== NAD+ (entries 1 to 201 of 403) ==

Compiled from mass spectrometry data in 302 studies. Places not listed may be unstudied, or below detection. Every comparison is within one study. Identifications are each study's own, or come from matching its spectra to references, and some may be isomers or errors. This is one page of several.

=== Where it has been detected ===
- liver (Mus musculus)	26 studies
- heart (Mus musculus)	14 studies
- infected red blood cells (Plasmodium falciparum with Homo sapiens)	11 studies
- kidney (Mus musculus)	9 studies
- cultured cells (Escherichia coli)	8 studies
- brain (Mus musculus)	7 studies
- K562 cells (Homo sapiens)	6 studies
- gastrocnemius muscle (Mus musculus)	5 studies
- liver (Rattus norvegicus)	5 studies
- lung (Mus musculus)	4 studies
- cecal contents (Mus musculus)	4 studies
- CD8+ T cells (Mus musculus)	4 studies
- bone marrow-derived macrophages (Mus musculus)	4 studies
- liver (Homo sapiens)	3 studies
- blood plasma (Homo sapiens)	3 studies
- MCF-7 cells (Homo sapiens)	3 studies
- blood (Homo sapiens)	3 studies
- left ventricle (Homo sapiens)	3 studies
- A549 cells (Homo sapiens)	3 studies
- MDA-MB-231 cells (Homo sapiens)	3 studies
- red blood cells (Homo sapiens)	3 studies
- skeletal muscle (Mus musculus)	3 studies
- blood serum (Mus musculus)	3 studies
- quadriceps muscle (Mus musculus)	3 studies
- blood plasma (Mus musculus)	3 studies
- hippocampus (Mus musculus)	3 studies
- cultured cells (Saccharomyces cerevisiae)	3 studies
- skeletal muscle (Bos taurus)	2 studies
- larva (Danio rerio)	2 studies
- prostate cancer cell lines (Homo sapiens)	2 studies
- stomach cancer cell lines (Homo sapiens)	2 studies
- thyroid cancer cells (Homo sapiens)	2 studies
- urinary tract cancer cells (Homo sapiens)	2 studies
- pancreas (Homo sapiens)	2 studies
- fibroblasts (Homo sapiens)	2 studies
- induced neurons (Homo sapiens)	2 studies
- blood serum (Homo sapiens)	2 studies
- CAR T cells (Homo sapiens)	2 studies
- U2OS cells (Homo sapiens)	2 studies
- A375 cells (Homo sapiens)	2 studies
- feces (Homo sapiens)	2 studies
- HEK293 cells (Homo sapiens)	2 studies
- SEM cells (Homo sapiens)	2 studies
- lung fibroblasts (Mus musculus)	2 studies
- placenta (Mus musculus)	2 studies
- RAW264.7 cells (Mus musculus)	2 studies
- feces (Mus musculus)	2 studies
- peritoneal macrophages (Mus musculus)	2 studies
- red blood cells (Mus musculus)	2 studies
- colon (Mus musculus)	2 studies
- retina (Mus musculus)	2 studies
- frontal cortex (Mus musculus)	2 studies
- spleen (Mus musculus)	2 studies
- cortex (Mus musculus)	2 studies
- hippocampus (Rattus norvegicus)	2 studies
- right ventricle (Rattus norvegicus)	2 studies
- eggs (Aedes albopictus)	1 study
- whole body (Apis mellifera)	1 study
- merozoites (Babesia divergens)	1 study
- cultured cells (Bacillus subtilis)	1 study
- whole animal (Caenorhabditis elegans)	1 study
- L1 larva (Caenorhabditis elegans)	1 study
- cultured cells (Candida albicans)	1 study
- MDCK cells (Canis lupus familiaris)	1 study
- embryo (Danio rerio)	1 study
- liver (Danio rerio)	1 study
- edible part (Daucus carota)	1 study
- larva (Drosophila melanogaster)	1 study
- head (Drosophila melanogaster)	1 study
- cultured cells (Enterococcus faecalis)	1 study
- edible part (Fragaria x ananassa)	1 study
- cultured cells (Fusobacterium nucleatum)	1 study
- edible part (Glycine max)	1 study
- autonomic ganglia cancer cell lines (Homo sapiens)	1 study
- biliary tract cancer cell lines (Homo sapiens)	1 study
- bone cancer cell lines (Homo sapiens)	1 study
- breast cancer cell lines (Homo sapiens)	1 study
- central nervous system cancer cell lines (Homo sapiens)	1 study
- endometrium cancer cell lines (Homo sapiens)	1 study
- haematopoietic and lymphoid cancer cell lines (Homo sapiens)	1 study
- kidney cancer cell lines (Homo sapiens)	1 study
- large intestine cancer cell lines (Homo sapiens)	1 study
- liver cancer cell lines (Homo sapiens)	1 study
- lung cancer cell lines (Homo sapiens)	1 study
- esophagus cancer cell lines (Homo sapiens)	1 study
- ovary cancer cell lines (Homo sapiens)	1 study
- pancreas cancer cell lines (Homo sapiens)	1 study
- pleura cancer cell lines (Homo sapiens)	1 study
- salivary gland cancer cell lines (Homo sapiens)	1 study
- skin cancer cell lines (Homo sapiens)	1 study
- soft tissue cancer cell lines (Homo sapiens)	1 study
- upper aerodigestive tract cancer cell lines (Homo sapiens)	1 study
- scalp (Homo sapiens)	1 study
- glioma cells (Homo sapiens)	1 study
- small airway epithelial cells (Homo sapiens)	1 study
- small airway epithelial cells (Homo sapiens with Human metapneumovirus)	1 study
- small airway epithelial cells (Homo sapiens with Human respiratory syncytial virus)	1 study
- lung fibroblasts (Homo sapiens)	1 study
- iPSC-derived neurons (Homo sapiens)	1 study
- keratinocytes (Homo sapiens)	1 study
- melanoma cells (Homo sapiens)	1 study
- sputum (Homo sapiens)	1 study
- BeWo cells (Homo sapiens)	1 study
- pluripotent stem cells (Homo sapiens)	1 study
- prostate (Homo sapiens)	1 study
- muscle (Homo sapiens)	1 study
- HepG2 cells (Homo sapiens)	1 study
- neuroblastoma cell lines (Homo sapiens)	1 study
- osteosarcoma cell lines (Homo sapiens)	1 study
- ovarian cancer cell lines (Homo sapiens)	1 study
- pancreatic cancer cell lines (Homo sapiens)	1 study
- soft tissue sarcoma cells (Homo sapiens)	1 study
- upper aerodigestive cancer cells (Homo sapiens)	1 study
- HTR-8/SVneo cells (Homo sapiens)	1 study
- OVCAR-8 cells (Homo sapiens)	1 study
- NCI/ADR-RES cells (Homo sapiens)	1 study
- 8988T cells (Homo sapiens)	1 study
- blood platelets (Homo sapiens)	1 study
- urine (Homo sapiens)	1 study
- HT-1080 cells (Homo sapiens)	1 study
- HaCaT cells (Homo sapiens)	1 study
- HK-2 cells (Homo sapiens)	1 study
- 786-O cells (Homo sapiens)	1 study
- 786-M1A cells (Homo sapiens)	1 study
- 786-M2A cells (Homo sapiens)	1 study
- HOG cells (Homo sapiens)	1 study
- brain organoids (Homo sapiens)	1 study
- monocyte-derived macrophages (Homo sapiens)	1 study
- monocyte-derived macrophages (Homo sapiens with Leishmania donovani)	1 study
- MOLM-13 cells (Homo sapiens)	1 study
- midbrain organoids (Homo sapiens)	1 study
- neutrophils (Homo sapiens)	1 study
- thyroid (Homo sapiens)	1 study
- fallopian tube epithelial cells (Homo sapiens)	1 study
- ovarian cancer cells (Homo sapiens)	1 study
- UOK262 cells (Homo sapiens)	1 study
- A549 cells (Homo sapiens with Rickettsia parkeri)	1 study
- ICC21 cells (Homo sapiens)	1 study
- prostate tumor xenograft (Homo sapiens with Mus musculus)	1 study
- multiple myeloma cells (Homo sapiens)	1 study
- peripheral blood mononuclear cells (Homo sapiens)	1 study
- tumor-associated myeloid cells (Homo sapiens)	1 study
- colorectal cancer cells (Homo sapiens)	1 study
- esophagus (Homo sapiens)	1 study
- KURAMOCHI cells (Homo sapiens)	1 study
- xenograft tumor (Homo sapiens with Mus musculus)	1 study
- cortical organoids (Homo sapiens)	1 study
- JHOC-5 cells (Homo sapiens)	1 study
- skin-derived cells (Homo sapiens)	1 study
- BT-474 cells (Homo sapiens)	1 study
- CAL-120 cells (Homo sapiens)	1 study
- HCC1806 cells (Homo sapiens)	1 study
- Hs 578T cells (Homo sapiens)	1 study
- MDA-MB-468 cells (Homo sapiens)	1 study
- SUM159PT cells (Homo sapiens)	1 study
- pulmonary artery smooth muscle cells (Homo sapiens)	1 study
- MDA-MB-453 cells (Homo sapiens)	1 study
- lymphoblastoid cells (Homo sapiens)	1 study
- iPSC-derived cardiomyocytes (Homo sapiens)	1 study
- articular chondrocytes (Homo sapiens)	1 study
- lung tumor (Homo sapiens)	1 study
- MIA PaCa-2 cells (Homo sapiens)	1 study
- iPSC-derived microglia (Homo sapiens)	1 study
- red blood cells (Homo sapiens with Plasmodium falciparum)	1 study
- CAL-51 cells (Homo sapiens)	1 study
- A375-VR cells (Homo sapiens)	1 study
- red blood cells (Homo sapiens with Babesia divergens)	1 study
- natural killer cells (Homo sapiens)	1 study
- IMR-90 cells (Homo sapiens)	1 study
- H1299 cells (Homo sapiens)	1 study
- A-498 cells (Homo sapiens)	1 study
- UMRC-2 cells (Homo sapiens)	1 study
- UMRC-6 cells (Homo sapiens)	1 study
- clear cell renal cell carcinoma (Homo sapiens)	1 study
- kidney (Homo sapiens)	1 study
- right atrium (Homo sapiens)	1 study
- right ventricle (Homo sapiens)	1 study
- cerebral cortex (Homo sapiens)	1 study
- cerebellum (Homo sapiens)	1 study
- lymphoblastoid cell lines (Homo sapiens)	1 study
- neural progenitor cells (Homo sapiens)	1 study
- iPSC-derived neural progenitor cells (Homo sapiens)	1 study
- iPSC-derived forebrain neurons (Homo sapiens)	1 study
- iPSC-derived forebrain excitatory neurons (Homo sapiens)	1 study
- 143B cells (Homo sapiens)	1 study
- 143B cells (Homo sapiens with Saccharomyces cerevisiae)	1 study
- NALM-6 cells (Homo sapiens)	1 study
- REH cells (Homo sapiens)	1 study
- PC-3 cells (Homo sapiens)	1 study
- glioma stem cells (Homo sapiens)	1 study
- cecal contents (Mesocricetus auratus)	1 study
- epididymal white adipose tissue (Mus musculus)	1 study
- bone marrow (Mus musculus)	1 study
- fibroblasts (Mus musculus)	1 study
- hindbrain (Mus musculus)	1 study
- feces (Mus musculus with Clostridia)	1 study
- NIH-3T3 cells (Mus musculus)	1 study
- glioblastoma neurospheres (Mus musculus)	1 study
- RAW264.7 cells (Mus musculus with murine norovirus 1)	1 study
- C2C12 myoblasts (Mus musculus)	1 study
- kidney cortex (Mus musculus)	1 study